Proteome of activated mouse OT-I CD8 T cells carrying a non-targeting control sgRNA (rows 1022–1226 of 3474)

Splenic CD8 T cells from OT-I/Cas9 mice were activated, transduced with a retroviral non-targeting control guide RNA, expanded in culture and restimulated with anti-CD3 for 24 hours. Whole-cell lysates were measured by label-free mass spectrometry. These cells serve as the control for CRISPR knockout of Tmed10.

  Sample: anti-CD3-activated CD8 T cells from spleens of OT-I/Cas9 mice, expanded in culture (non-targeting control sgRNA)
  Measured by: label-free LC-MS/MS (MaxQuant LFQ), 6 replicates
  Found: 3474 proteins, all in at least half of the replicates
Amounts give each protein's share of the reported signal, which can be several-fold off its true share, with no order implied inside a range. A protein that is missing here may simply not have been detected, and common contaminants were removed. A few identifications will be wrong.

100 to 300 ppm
  Aacs
  Abcf2
  Acaa1a/Acaa1b
  Acadvl
  Actl6a
  Afg3l2
  Anxa11
  Anxa7
  Ap2b1
  Apex1
  Apmap
  Appl1
  Arhgap1
  Arhgap45
  Arid1a
  Armc1
  Ate1
  Atp5mg
  Atp6v1b2
  Atp6v1g1
  Baz1b
  Blmh
  Blvra
  Brix1
  Camk4
  Cbx5
  Ccdc12
  Cebpz
  Chtop
  Clint1
  Cnn3
  Coro1b
  Cpsf2
  Crkl
  Crlf3
  Csnk2a1
  Csnk2b
  Cyfip2
  Dap
  Dctn2
  Ddx46
  Ddx6
  Denr
  Dhfr
  Diaph1
  Dnajc8
  Dnajc9
  Dock2
  Drap1
  Drg1
  Dync1li1
  Eed
  Efl1
  Eif2a
  Erap1
  Far1
  Fbll1
  Fip1l1
  Fv4
  Fyb1
  Gar1
  Gfus
  Gimap8
  Glrx5
  Gls
  Gmfg
  Gnl2
  Gorasp2
  Grhpr
  Grk2
  Grwd1
  Gtf2f2
  Gvin1
  Hadh
  Hccs
  Hcfc1
  Hemgn
  Hmbs
  Hspa4l
  Idh3g
  Ipo5
  Ipo7
  Jak3
  Kpna2
  Kpna3
  Larp4
  Lars1
  Lck
  Lman1
  Lman2
  Lpxn
  Lrrfip1
  Luc7l3
  Lypla2
  M6pr
  Map2k1
  Mesd
  Mphosph10
  Mrpl41
  Mrto4
  Mtrex
  Mvp
  Myg1
  Nampt
  Ncor1
  Ndrg1
  Nmi
  Npm3
  Nsf
  Nt5c
  Nup98
  Ociad1
  Ogt
  Osbp
  Pacsin2
  Pcmt1
  Pdcd11
  Pfdn5
  Pfkl
  Phf5a
  Picalm
  Pmpcb
  Poldip3
  Polr2e
  Ppp1cc
  Ppp1r14b
  Ppp2cb
  Ppp6r1
  Prkar1a
  Prmt3
  Prpf3
  Prpf31
  Prpf8
  Prrc2c
  Psip1
  Psmd3
  Psme3
  Pspc1
  Ptrh2
  Purb
  Pwp2
  Pym1
  Qdpr
  Rab2a/Rab2b
  Rab5c
  Rbpj
  Rcsd1
  Rpa1
  Rpa2
  Rpn2
  Rps6ka1
  Rrp1b
  Rrp9
  Rrs1
  Runx3
  Safb
  Scamp3
  Sec22b
  Sec31a
  Sec62
  Sf3b5
  Skp1
  Smc3
  Smu1
  Snrnp40
  Snx1
  Sod2
  Sp100
  Srp54
  Srp9
  Srprb
  Srrm1
  Srsf9
  Stat5a
  Stk39
  Syne2
  Tap1
  Tfrc
  Timm10
  Tmed9
  Tnfrsf9
  Tomm34
  Tomm70
  Top2b
  Tor1aip1
  Tpp2
  Tra2a
  Traf1
  Trap1
  Ttll12
  Tubb6
  Twf2
  Txlna
  Tyms
  Ubl5
  Upf1
  Wdr74
  Wdr77
  Wipf1
  Xrn2
  Yars1
  Yme1l1
  Zap70
  Zfr
  Zw10